Title: Schizosaccharomyces pombe Cytochrome b (cob)

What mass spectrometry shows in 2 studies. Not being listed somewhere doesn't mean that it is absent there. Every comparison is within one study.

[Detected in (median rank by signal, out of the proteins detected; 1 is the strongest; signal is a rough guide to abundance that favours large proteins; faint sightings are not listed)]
- cultured cells [no. 1400 of 2400 (1 study)]

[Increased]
- Schizosaccharomyces pombe whole-cell lysates; phosphate-free medium for 8 h vs before starvation: 1.7x
- Schizosaccharomyces pombe whole-cell lysates; phosphate-free medium for 12 h vs before starvation: 2x
- Schizosaccharomyces pombe whole-cell lysates; phosphate-free medium for 24 h vs before starvation: 3.1x